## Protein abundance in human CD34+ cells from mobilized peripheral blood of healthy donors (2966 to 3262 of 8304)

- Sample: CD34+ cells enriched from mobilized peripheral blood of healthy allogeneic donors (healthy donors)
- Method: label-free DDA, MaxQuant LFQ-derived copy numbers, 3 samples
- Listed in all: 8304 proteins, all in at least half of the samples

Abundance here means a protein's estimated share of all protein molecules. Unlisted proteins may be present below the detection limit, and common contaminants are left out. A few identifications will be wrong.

symbol	protein name	amount (ppm)	found in
TMEM30A	Cell cycle control protein 50A	1.9	3/3
HYI	Putative hydroxypyruvate isomerase	1.9	3/3
SUPT6H	Transcription elongation factor SPT6	1.9	3/3
FES	Tyrosine-protein kinase Fes/Fps	1.8	3/3
KDSR	3-ketodihydrosphingosine reductase	1.8	3/3
ITGB1	Integrin beta-1	1.8	3/3
MIER1	Mesoderm induction early response protein 1	1.8	3/3
JUND	Transcription factor JunD	1.8	3/3
EMC1	ER membrane protein complex subunit 1	1.8	3/3
ADPGK	ADP-dependent glucokinase	1.8	3/3
YTHDF3	YTH domain-containing family protein 3	1.8	3/3
RDH11	Retinol dehydrogenase 11	1.8	3/3
EMC6	ER membrane protein complex subunit 6	1.8	3/3
NEDD4	E3 ubiquitin-protein ligase NEDD4	1.8	3/3
SAMD1	Sterile alpha motif domain-containing protein 1	1.8	3/3
EXOC3	Exocyst complex component 3	1.8	3/3
GDF10	Growth/differentiation factor 10	1.8	3/3
IKBKB	Inhibitor of nuclear factor kappa-B kinase subunit beta	1.8	3/3
TAB1	TGF-beta-activated kinase 1 and MAP3K7-binding protein 1	1.8	3/3
ACSL4	Long-chain-fatty-acid--CoA ligase 4	1.8	3/3
MTA3	Metastasis-associated protein MTA3	1.8	3/3
FAM50A	Protein FAM50A	1.8	3/3
ROCK1	Rho-associated protein kinase 1	1.8	3/3
GTF3C5	General transcription factor 3C polypeptide 5	1.8	3/3
NIBAN1	Protein Niban 1	1.8	3/3
SORBS3	Vinexin	1.8	3/3
CKS2	Cyclin-dependent kinases regulatory subunit 2	1.8	3/3
SCAF4	SR-related and CTD-associated factor 4	1.8	3/3
CDC26	Anaphase-promoting complex subunit CDC26	1.8	3/3
NAPG	Gamma-soluble NSF attachment protein	1.8	3/3
TRMT6	tRNA (adenine(58)-N(1))-methyltransferase non-catalytic subunit TRM6	1.8	3/3
CCNK	Cyclin-K	1.8	3/3
VAC14	Protein VAC14 homolog	1.8	3/3
CLPB	Mitochondrial disaggregase	1.8	3/3
PYCR3	Pyrroline-5-carboxylate reductase 3	1.8	3/3
HBS1L	HBS1-like protein	1.8	3/3
RRP7A	Ribosomal RNA-processing protein 7 homolog A	1.8	3/3
WASHC4	WASH complex subunit 4	1.8	3/3
MRPS21	Small ribosomal subunit protein bS21m	1.8	3/3
MGME1	Mitochondrial genome maintenance exonuclease 1	1.8	3/3
TMEM160	Transmembrane protein 160	1.8	3/3
OGT	UDP-N-acetylglucosamine--peptide N-acetylglucosaminyltransferase 110 kDa subunit	1.8	3/3
RNF213	E3 ubiquitin-protein ligase RNF213	1.8	3/3
PRPF38B	Pre-mRNA-splicing factor 38B	1.8	3/3
SREK1	Splicing regulatory glutamine/lysine-rich protein 1	1.8	3/3
EMC8	ER membrane protein complex subunit 8	1.8	3/3
UTP4	U3 small nucleolar RNA-associated protein 4 homolog	1.8	3/3
ATP2B4	Plasma membrane calcium-transporting ATPase 4	1.8	3/3
MEAF6	Chromatin modification-related protein MEAF6	1.8	3/3
SKIC3	Superkiller complex protein 3	1.8	3/3
YJU2	Splicing factor YJU2	1.8	3/3
TMLHE	Trimethyllysine dioxygenase, mitochondrial	1.8	3/3
RBM5	RNA-binding protein 5	1.8	3/3
NUDT4B/NUDT4	Diphosphoinositol polyphosphate phosphohydrolase NUDT4B	1.8	3/3
CUL2	Cullin-2	1.8	3/3
EPM2AIP1	EPM2A-interacting protein 1	1.8	3/3
CNPY4	Protein canopy homolog 4	1.8	3/3
TXLNA	Alpha-taxilin	1.8	3/3
DNAJC13	DnaJ homolog subfamily C member 13	1.8	3/3
OAT	Ornithine aminotransferase, mitochondrial	1.8	3/3
RCL1	RNA 3'-terminal phosphate cyclase-like protein	1.8	3/3
MARCKS	Myristoylated alanine-rich C-kinase substrate	1.8	3/3
HCCS	Holocytochrome c-type synthase	1.8	3/3
GTPBP1	GTP-binding protein 1	1.8	3/3
POLR3F	DNA-directed RNA polymerase III subunit RPC6	1.8	3/3
MRPL3	Large ribosomal subunit protein uL3m	1.8	3/3
PTPMT1	Phosphatidylglycerophosphatase and protein-tyrosine phosphatase 1	1.8	3/3
PRR15	Proline-rich protein 15	1.8	3/3
TMEM263	Transmembrane protein 263	1.8	3/3
COX19	Cytochrome c oxidase assembly protein COX19	1.8	3/3
ACSL3	Fatty acid CoA ligase Acsl3	1.8	3/3
NRDC	Nardilysin	1.8	3/3
TIMM10B	Mitochondrial import inner membrane translocase subunit Tim10 B	1.8	3/3
EXOC7	Exocyst complex component 7	1.8	3/3
MRPL2	Large ribosomal subunit protein uL2m	1.8	3/3
LNPK	Endoplasmic reticulum junction formation protein lunapark	1.8	3/3
ELMOD2	ELMO domain-containing protein 2	1.8	3/3
TRAM1	Translocating chain-associated membrane protein 1	1.8	3/3
BORCS6	BLOC-1-related complex subunit 6	1.8	3/3
NME4	Nucleoside diphosphate kinase, mitochondrial	1.8	3/3
GATM	Glycine amidinotransferase, mitochondrial	1.8	3/3
RPS6KA1	Ribosomal protein S6 kinase alpha-1	1.8	3/3
CD82	CD82 antigen	1.8	3/3
YARS2	Tyrosine--tRNA ligase, mitochondrial	1.8	3/3
FBXO7	F-box only protein 7	1.8	3/3
GDPGP1	GDP-D-glucose phosphorylase 1	1.8	3/3
TUBGCP3	Gamma-tubulin complex component 3	1.8	3/3
CDK7	Cyclin-dependent kinase 7	1.8	3/3
SNX27	Sorting nexin-27	1.8	3/3
ARFIP1	Arfaptin-1	1.8	3/3
ALG5	Dolichyl-phosphate beta-glucosyltransferase	1.8	3/3
MPHOSPH6	M-phase phosphoprotein 6	1.8	3/3
KIN	DNA/RNA-binding protein KIN17	1.7	3/3
SETD3	Actin-histidine N-methyltransferase	1.7	3/3
SNTB1	Beta-1-syntrophin	1.7	3/3
GK	Glycerol kinase	1.7	3/3
DHX38	Pre-mRNA-splicing factor ATP-dependent RNA helicase PRP16	1.7	3/3
BAG6	Large proline-rich protein BAG6	1.7	3/3
UBE2A	Ubiquitin-conjugating enzyme E2 A	1.7	3/3
EXOC2	Exocyst complex component 2	1.7	3/3
NHEJ1	Non-homologous end-joining factor 1	1.7	3/3
PLEKHF2	Pleckstrin homology domain-containing family F member 2	1.7	3/3
ARPC1A	Actin-related protein 2/3 complex subunit 1A	1.7	3/3
CBLL1	E3 ubiquitin-protein ligase Hakai	1.7	3/3
SSNA1	Microtubule nucleation factor SSNA1	1.7	3/3
EIF2D	Eukaryotic translation initiation factor 2D	1.7	3/3
EMC7	Endoplasmic reticulum membrane protein complex subunit 7	1.7	3/3
MRPL4	Large ribosomal subunit protein uL4m	1.7	3/3
TACC3	Transforming acidic coiled-coil-containing protein 3	1.7	3/3
PRG2	Bone marrow proteoglycan	1.7	3/3
MRPL10	Large ribosomal subunit protein uL10m	1.7	3/3
MAP2K6	Dual specificity mitogen-activated protein kinase kinase 6	1.7	3/3
SUGP1	SURP and G-patch domain-containing protein 1	1.7	3/3
OXA1L	Mitochondrial inner membrane protein OXA1L	1.7	3/3
RTF2	Replication termination factor 2	1.7	3/3
GLUL	Glutamine synthetase	1.7	3/3
SLX9	Ribosome biogenesis protein SLX9 homolog	1.7	3/3
ELMO2	Engulfment and cell motility protein 2	1.7	3/3
NDUFAF4	NADH dehydrogenase [ubiquinone] 1 alpha subcomplex assembly factor 4	1.7	3/3
LAT2	Linker for activation of T-cells family member 2	1.7	3/3
ARID1B	AT-rich interactive domain-containing protein 1B	1.7	3/3
NOL11	Nucleolar protein 11	1.7	3/3
EIF2B2	Translation initiation factor eIF2B subunit beta	1.7	3/3
LST1	Leukocyte-specific transcript 1 protein	1.7	3/3
ZW10	Centromere/kinetochore protein zw10 homolog	1.7	3/3
PARP9	Protein mono-ADP-ribosyltransferase PARP9	1.7	3/3
AGL	Glycogen debranching enzyme	1.7	3/3
SERPINA3	Alpha-1-antichymotrypsin	1.7	3/3
PDXDC1	Pyridoxal-dependent decarboxylase domain-containing protein 1	1.7	3/3
ZMAT2	Zinc finger matrin-type protein 2	1.7	3/3
CHMP1B	Charged multivesicular body protein 1b	1.7	3/3
TLE5	TLE family member 5	1.7	3/3
GAMT	Guanidinoacetate N-methyltransferase	1.7	3/3
PRKAR2B	cAMP-dependent protein kinase type II-beta regulatory subunit	1.7	3/3
CCDC134	Coiled-coil domain-containing protein 134	1.7	3/3
GNB4	Guanine nucleotide-binding protein subunit beta-4	1.7	3/3
S100P	Protein S100-P	1.7	3/3
NCAPD2	Condensin complex subunit 1	1.7	3/3
PGGT1B	Geranylgeranyl transferase type-1 subunit beta	1.7	3/3
PPP2CA	Serine/threonine-protein phosphatase 2A catalytic subunit alpha isoform	1.7	3/3
IMPA2	Inositol monophosphatase 2	1.7	3/3
OVCA2	Esterase OVCA2	1.7	3/3
MRI1	Methylthioribose-1-phosphate isomerase	1.7	3/3
FAM107B	Protein FAM107B	1.7	3/3
AGPAT5	1-acyl-sn-glycerol-3-phosphate acyltransferase epsilon	1.7	3/3
FAM169A	Soluble lamin-associated protein of 75 kDa	1.7	3/3
CHCHD1	Small ribosomal subunit protein mS37	1.7	3/3
ALOX5AP	Arachidonate 5-lipoxygenase-activating protein	1.7	3/3
SAR1B	Small COPII coat GTPase SAR1B	1.7	3/3
CPNE8	Copine-8	1.7	3/3
VPS35L	VPS35 endosomal protein-sorting factor-like	1.7	3/3
POLR1A	DNA-directed RNA polymerase I subunit RPA1	1.7	3/3
GCSH	Glycine cleavage system H protein, mitochondrial	1.7	3/3
VPS18	Vacuolar protein sorting-associated protein 18 homolog	1.7	3/3
SH3BGRL2	SH3 domain-binding glutamic acid-rich-like protein 2	1.7	3/3
KPNA1	Importin subunit alpha-5	1.7	3/3
WIZ	Protein Wiz	1.7	3/3
TPPP3	Tubulin polymerization-promoting protein family member 3	1.7	3/3
COA7	Cytochrome c oxidase assembly factor 7	1.7	3/3
RAB4B	Ras-related protein Rab-4B	1.7	3/3
MMS19	MMS19 nucleotide excision repair protein homolog	1.7	3/3
BLOC1S4	Biogenesis of lysosome-related organelles complex 1 subunit 4	1.7	3/3
NUMB	Protein numb homolog	1.7	3/3
SIGMAR1	Sigma non-opioid intracellular receptor 1	1.7	3/3
MCAT	Malonyl-CoA-acyl carrier protein transacylase, mitochondrial	1.7	3/3
QNG1	Queuosine 5'-phosphate N-glycosylase/hydrolase	1.7	3/3
RBM34	RNA-binding protein 34	1.7	3/3
ZNF830	Zinc finger protein 830	1.7	3/3
DENND10	DENN domain-containing protein 10	1.7	3/3
MAP2K4	Dual specificity mitogen-activated protein kinase kinase 4	1.6	3/3
POLR1G	DNA-directed RNA polymerase I subunit RPA34	1.6	3/3
XPC	DNA repair protein complementing XP-C cells	1.6	3/3
NEK7	Serine/threonine-protein kinase Nek7	1.6	3/3
SCYL1	N-terminal kinase-like protein	1.6	3/3
OSBPL8	Oxysterol-binding protein-related protein 8	1.6	3/3
RAB3GAP1	Rab3 GTPase-activating protein catalytic subunit	1.6	3/3
HS1BP3	HCLS1-binding protein 3	1.6	3/3
LIPA	Lysosomal acid lipase/cholesteryl ester hydrolase	1.6	3/3
WDR48	WD repeat-containing protein 48	1.6	3/3
POP7	Ribonuclease P protein subunit p20	1.6	3/3
OXSM	3-oxoacyl-[acyl-carrier-protein] synthase, mitochondrial	1.6	3/3
DNTTIP1	Deoxynucleotidyltransferase terminal-interacting protein 1	1.6	3/3
TRIP13	Pachytene checkpoint protein 2 homolog	1.6	3/3
LYRM2	LYR motif-containing protein 2	1.6	3/3
EMC4	ER membrane protein complex subunit 4	1.6	3/3
TOE1	Target of EGR1 protein 1	1.6	3/3
SEC11C	Signal peptidase complex catalytic subunit SEC11C	1.6	3/3
SNRNP27	U4/U6.U5 small nuclear ribonucleoprotein 27 kDa protein	1.6	3/3
NKTR	NK-tumor recognition protein	1.6	3/3
SNX17	Sorting nexin-17	1.6	3/3
CRYZL1	Quinone oxidoreductase-like protein 1	1.6	3/3
DSN1	Kinetochore-associated protein DSN1 homolog	1.6	3/3
DDX56	Probable ATP-dependent RNA helicase DDX56	1.6	3/3
ABHD11	sn-1-specific diacylglycerol lipase ABHD11	1.6	3/3
ACTR10	Actin-related protein 10	1.6	3/3
VPS45	Vacuolar protein sorting-associated protein 45	1.6	3/3
HGS	Hepatocyte growth factor-regulated tyrosine kinase substrate	1.6	3/3
PPP4R3A	Serine/threonine-protein phosphatase 4 regulatory subunit 3A	1.6	3/3
CEBPZ	CCAAT/enhancer-binding protein zeta	1.6	3/3
EMC3	ER membrane protein complex subunit 3	1.6	3/3
NECAP2	Adaptin ear-binding coat-associated protein 2	1.6	3/3
SLC27A2	Long-chain fatty acid transport protein 2	1.6	3/3
GMPR	GMP reductase 1	1.6	3/3
KAT8	Histone acetyltransferase KAT8	1.6	3/3
GINS4	DNA replication complex GINS protein SLD5	1.6	3/3
PWP2	Periodic tryptophan protein 2 homolog	1.6	3/3
PPP1R10	Serine/threonine-protein phosphatase 1 regulatory subunit 10	1.6	3/3
WAPL	Wings apart-like protein homolog	1.6	3/3
GINS2	DNA replication complex GINS protein PSF2	1.6	3/3
DHX30	ATP-dependent RNA helicase DHX30	1.6	3/3
GALNT7	N-acetylgalactosaminyltransferase 7	1.6	3/3
CSTF2T	Cleavage stimulation factor subunit 2 tau variant	1.6	3/3
GINS1	DNA replication complex GINS protein PSF1	1.6	3/3
TFCP2	Alpha-globin transcription factor CP2	1.6	3/3
VIPAS39	Spermatogenesis-defective protein 39 homolog	1.6	3/3
TSEN15	tRNA-splicing endonuclease subunit Sen15	1.6	3/3
NDUFAF3	NADH dehydrogenase [ubiquinone] 1 alpha subcomplex assembly factor 3	1.6	3/3
KPNA6	Importin subunit alpha-7	1.6	3/3
CEP41	Centrosomal protein of 41 kDa	1.6	3/3
MAFG	Transcription factor MafG	1.6	3/3
PPP2R5C	Serine/threonine-protein phosphatase 2A 56 kDa regulatory subunit gamma isoform	1.6	3/3
STUB1	E3 ubiquitin-protein ligase CHIP	1.6	3/3
VWA5A	von Willebrand factor A domain-containing protein 5A	1.6	3/3
UCK2	Uridine-cytidine kinase 2	1.6	3/3
USP47	Ubiquitin carboxyl-terminal hydrolase 47	1.6	3/3
MT-CYB	Cytochrome b	1.6	3/3
MRPL33	Large ribosomal subunit protein bL33m	1.6	3/3
FGA	Fibrinogen alpha chain	1.6	3/3
METTL14	N(6)-adenosine-methyltransferase non-catalytic subunit METTL14	1.6	3/3
PRKCD	Protein kinase C delta type	1.6	3/3
WBP2	WW domain-binding protein 2	1.6	3/3
IDI1	Isopentenyl-diphosphate Delta-isomerase 1	1.6	3/3
FBXO22	F-box only protein 22	1.6	3/3
SLC4A1	Band 3 anion transport protein	1.6	2/3
NLE1	Notchless protein homolog 1	1.6	3/3
SLC25A19	Mitochondrial thiamine pyrophosphate carrier	1.6	3/3
MVD	Diphosphomevalonate decarboxylase	1.6	3/3
AKT1	RAC-alpha serine/threonine-protein kinase	1.6	3/3
RMDN3	Regulator of microtubule dynamics protein 3	1.6	3/3
WASHC2A	WASH complex subunit 2A	1.6	3/3
EPB41L2	Band 4.1-like protein 2	1.6	3/3
RWDD4	RWD domain-containing protein 4	1.6	3/3
PLSCR1	Phospholipid scramblase 1	1.6	3/3
PPIP5K2	Inositol hexakisphosphate and diphosphoinositol-pentakisphosphate kinase 2	1.6	3/3
CTBS	Di-N-acetylchitobiase	1.6	3/3
NFATC2	Nuclear factor of activated T-cells, cytoplasmic 2	1.6	3/3
AKAP8	A-kinase anchor protein 8	1.6	3/3
NFU1	NFU1 iron-sulfur cluster scaffold homolog, mitochondrial	1.6	3/3
PTPN12	Tyrosine-protein phosphatase non-receptor type 12	1.6	3/3
LPXN	Leupaxin	1.6	3/3
HK3	Hexokinase-3	1.6	3/3
MBLAC2	Acyl-coenzyme A thioesterase MBLAC2	1.6	3/3
TSR1	Pre-rRNA-processing protein TSR1 homolog	1.6	3/3
NOB1	RNA-binding protein NOB1	1.6	3/3
GMIP	GEM-interacting protein	1.6	3/3
CRCP	DNA-directed RNA polymerase III subunit RPC9	1.6	3/3
CBR4	3-oxoacyl-[acyl-carrier-protein] reductase	1.6	3/3
RABL3	Rab-like protein 3	1.6	3/3
ACADSB	Short/branched chain specific acyl-CoA dehydrogenase, mitochondrial	1.6	3/3
POGLUT2	Protein O-glucosyltransferase 2	1.6	3/3
PTGR2	Prostaglandin reductase 2	1.6	3/3
ARFGAP1	ADP-ribosylation factor GTPase-activating protein 1	1.6	3/3
CKS1B	Cyclin-dependent kinases regulatory subunit 1	1.6	3/3
NLRX1	NLR family member X1	1.6	3/3
HMG20A	High mobility group protein 20A	1.6	3/3
WDR3	WD repeat-containing protein 3	1.6	3/3
SPI1	Transcription factor PU.1	1.6	3/3
POLR1E	DNA-directed RNA polymerase I subunit RPA49	1.6	3/3
TRMT2A	tRNA (uracil-5-)-methyltransferase homolog A	1.6	3/3
QTRT2	Queuine tRNA-ribosyltransferase accessory subunit 2	1.6	3/3
POLR2K	DNA-directed RNA polymerases I, II, and III subunit RPABC4	1.6	3/3
GDAP1	Ganglioside-induced differentiation-associated protein 1	1.6	3/3
MRPL42	Large ribosomal subunit protein mL42	1.6	3/3
P3H1	Prolyl 3-hydroxylase 1	1.6	3/3
COMMD7	COMM domain-containing protein 7	1.6	3/3
GATC	Glutamyl-tRNA(Gln) amidotransferase subunit C, mitochondrial	1.6	3/3
CARM1	Histone-arginine methyltransferase CARM1	1.6	3/3
TBRG4	FAST kinase domain-containing protein 4	1.6	3/3
DMAC1	Distal membrane-arm assembly complex protein 1	1.6	3/3
LARP4B	La-related protein 4B	1.6	3/3
MORF4L2	Mortality factor 4-like protein 2	1.6	3/3
ANKRD13A	Ankyrin repeat domain-containing protein 13A	1.6	3/3
MRPL27	Large ribosomal subunit protein bL27m	1.6	3/3
SLC2A3	Solute carrier family 2, facilitated glucose transporter member 3	1.6	3/3
AGFG1	Arf-GAP domain and FG repeat-containing protein 1	1.6	3/3
SIAE	Sialate O-acetylesterase	1.6	3/3
RRAGC	Ras-related GTP-binding protein C	1.6	3/3
CWC22	Pre-mRNA-splicing factor CWC22 homolog	1.6	3/3
EPHX2	Bifunctional epoxide hydrolase 2	1.5	3/3
STAT6	Signal transducer and activator of transcription 6	1.5	3/3
ERG28	Ergosterol biosynthetic protein 28 homolog	1.5	3/3
TAL1	T-cell acute lymphocytic leukemia protein 1	1.5	3/3
CDK9	Cyclin-dependent kinase 9	1.5	3/3
CMSS1	Protein CMSS1	1.5	3/3
HCK	Tyrosine-protein kinase HCK	1.5	3/3
BOLA1	BolA-like protein 1	1.5	3/3
GTF2E2	Transcription initiation factor IIE subunit beta	1.5	3/3